Metabolites in Escherichia coli BW25113 cells grown in MOPS minimal glucose medium across the growth cycle

Escherichia coli K-12 strain BW25113 was grown in MOPS minimal medium with glucose as the sole carbon source. Cells were sampled at four points from the start of lag phase to early stationary phase. Polar metabolites were extracted and measured by untargeted GC-TOF mass spectrometry after derivatization. In minimal medium the cells must make all their amino acids and nucleotides from glucose, ammonium and phosphate.

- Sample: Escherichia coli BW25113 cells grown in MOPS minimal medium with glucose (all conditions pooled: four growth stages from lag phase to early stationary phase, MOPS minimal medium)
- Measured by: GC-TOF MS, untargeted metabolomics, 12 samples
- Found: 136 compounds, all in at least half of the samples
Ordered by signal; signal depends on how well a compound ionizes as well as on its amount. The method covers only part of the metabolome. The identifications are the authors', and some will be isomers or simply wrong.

- Phosphate
- Pyroglutamic acid
- Putrescine
- Orotic acid
- Alanine
- Glucose 1-phosphate
- Glutamic acid
- Uracil
- Succinic acid
- Glycerol 3-phosphate
- Ornithine
- N-Acetylaspartic acid
- N-Carbamoylaspartic acid
- Pyrophosphate
- Leucine
- Aspartic acid
- Fumaric acid
- Citric acid
- Tyrosine
- N-Acetylputrescine
- Thymine
- Glucose 6-phosphate
- Valine
- CMP
- Maltose
- Isoleucine
- Malic acid
- Glycine
- Urea
- Serine
- Nicotinamide
- Threonine
- Norvaline
- Caprylic acid
- Tagatose
- Phenylalanine
- Adenine
- Adipic acid
- 6-Deoxyglucose
- Lactic acid
- Glutathione
- Fructose
- Glycolic acid
- Trehalose
- Phosphoenolpyruvic acid
- Levoglucosan
- Fructose 6-phosphate
- Ribose
- Oleic acid
- Heptadecanoic acid
- Citrulline
- Pyrogallol
- Ala-Ala
- Lysine
- GABA
- Myristic acid
- Methionine
- Proline
- Palmitoleic acid
- 2-Hydroxyglutaric acid
- Glyceric acid
- 2,5-Dihydroxypyrazine
- 1,2,4-Benzenetriol
- Picolinic acid
- 3-Hydroxybutyric acid
- 2-Hydroxybutyric acid
- 2-Isopropylmalic acid
- MG 16:0
- Uridine
- Gluconic acid
- Hexose 6-phosphate
- Nicotinic acid
- Asparagine
- 4-Hydroxybenzoic acid
- Lyxose
- 2-Ketoisocaproic acid
- 2-Methylglyceric acid
- 2-Aminobutyric acid
- Glutamine
- MG 18:1
- 5'-Methylthioadenosine
- Pantothenic acid
- Citramalic acid
- Phenylpyruvic acid
- Oxalic acid
- 2-Ketoisovaleric acid
- Glycerol 2-phosphate
- Homoserine
- Inosine
- Cytosine
- Capric acid
- Ribitol
- Isomaltose
- Lyxitol
- 3,6-Anhydrogalactose
- 2-Pyrrolidinone
- Hexose
- 4-Hydroxybutyric acid
- Dodecanol
- Montanic acid
- N-Acetylhexosamine
- 3-Phenyllactic acid
- Erythritol
- Galactose 6-phosphate
- Ribose 5-phosphate
- Xylose
- Salicylaldehyde
- Fucose
- Tryptophan
- Pyrrole-2-carboxylic acid
- Glutaric acid
- Caffeic acid
- 5-Aminovaleric acid
- Catechol
- O-Acetylserine
- N-Acetylornithine
- Erythrose
- Aminomalonic acid
- Isothreonic acid
- 3-Cyanoalanine
- Ribulose 5-phosphate
- beta-Alanine
- 4-Hydroxyphenylacetic acid
- MG 14:0
- Ethanolamine phosphate
- Cysteine
- MG 18:0
- Tartaric acid
- Maltotriitol
- Cysteinylglycine
- Indole-3-lactic acid
- Sophorose
- Adenosine
- 2-Aminoadipic acid
- Xanthine
- Guanine

Glucose and phosphate lead the list, and because both are supplied in the medium, some carryover of medium may add to their signal. Orotic acid and N-carbamoylaspartic acid, intermediates of de novo pyrimidine synthesis, rank high, as do putrescine and pyroglutamic acid. Pyroglutamic acid partly forms from glutamine and glutamate during GC-MS derivatization.